# Sus scrofa TALDO1 Transaldolase

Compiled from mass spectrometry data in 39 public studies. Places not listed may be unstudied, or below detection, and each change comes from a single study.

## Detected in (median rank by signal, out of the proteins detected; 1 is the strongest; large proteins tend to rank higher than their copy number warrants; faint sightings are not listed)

• monocyte-derived macrophages (Sus scrofa with Suid alphaherpesvirus 1); rank 15 of 200 (1 study)
• peripheral blood mononuclear cells; rank 100 of 2800 (1 study)
• airway leukocytes; rank 95 of 2400 (1 study)
• IPEC-J2 cells; rank 120 of 2000 (1 study)
• IPEC-J2 cells (Sus scrofa with Salmonella enterica); rank 130 of 2100 (1 study)
• lung; rank 220 of 4600 (1 study)
• pancreatic ductal organoids; rank 320 of 8300 (1 study)
• lung lower lobe; rank 200 of 3200 (1 study)
• pituitary gland; rank 310 of 6400 (1 study)
• lung upper lobe; rank 220 of 2900 (1 study)
• fermented sausage (Sus scrofa with Lactococcus lactis); rank 180 of 1900 (1 study)
• monocyte-derived macrophages (Sus scrofa with African swine fever virus); rank 92 of 420 (2 studies, 23 to 160)
• cecum; rank 290 of 3500 (1 study)
• liver; rank 300 of 3700 (2 studies, 190 to 410)
• kidney; rank 300 of 3300 (1 study)
• cerebral cortex; rank 360 of 4600 (1 study)
• stomach fundus; rank 270 of 2400 (1 study)
• lung; rank 380 of 4200 (2 studies, 230 to 530)
• duodenum; rank 350 of 3500 (1 study)
• monocyte-derived macrophages; rank 100 of 270 (2 studies, 14 to 190)
• pancreas; rank 500 of 6500 (2 studies, 490 to 520)
• WSL cells; rank 370 of 3300 (2 studies, 350 to 380)
• endometrium; rank 460 of 5100 (1 study)
• stomach pylorus; rank 360 of 3000 (1 study)
• left atrium; rank 510 of 5200 (1 study)
• right atrium; rank 520 of 5200 (1 study)
• proximal colon; rank 440 of 3500 (1 study)
• artery; rank 360 of 2100 (1 study)
• jejunum (Sus scrofa domesticus with Porcine epidemic diarrhea virus); rank 280 of 1300 (1 study)
• anterior pituitary cells; rank 670 of 6400 (1 study)
• jejunum; rank 310 of 1300 (1 study)
• longissimus dorsi muscle; rank 620 of 5100 (1 study)
• caudate nucleus; rank 620 of 5100 (1 study)
• left ventricle; rank 640 of 5000 (1 study)
• right ventricle; rank 660 of 5000 (1 study)
• distal colon; rank 540 of 3200 (1 study)
• vocal fold; rank 380 of 1600 (1 study)
• bladder urothelium; rank 210 of 490 (1 study)
• breast; rank 480 of 2200 (1 study)
• blood plasma; rank 400 of 1000 (1 study)
• heart left ventricle; rank 640 of 2400 (2 studies, 600 to 680)
• granulosa cells; rank 910 of 4300 (1 study)
• ileum; rank 900 of 3300 (1 study)
• jejunum; rank 960 of 3500 (1 study)
• oocytes; rank 830 of 1700 (1 study)
• glomerulus; rank 790 of 1400 (1 study)
• skeletal muscle; rank 1300 of 3000 (1 study)
• heart; rank 910 of 1400 (1 study)
• small intestine submucosa; rank 920 of 1300 (1 study)
• heart; rank 1300 of 2400 (1 study)

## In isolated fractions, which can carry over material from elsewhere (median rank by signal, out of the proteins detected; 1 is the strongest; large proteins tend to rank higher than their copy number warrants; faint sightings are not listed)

• liver, cytosol; rank 180 of 1300 (1 study)
• kidney, cytosol; rank 200 of 1600 (1 study)
• artery, decellularized extracellular matrix; rank 300 of 2400 (1 study)

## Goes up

• blood plasma of female Yorkshire pigs depleted of abundant proteins, 36 h into the experiment; abdominal sepsis with early APRV vs sham laparotomy: 3× (n=4)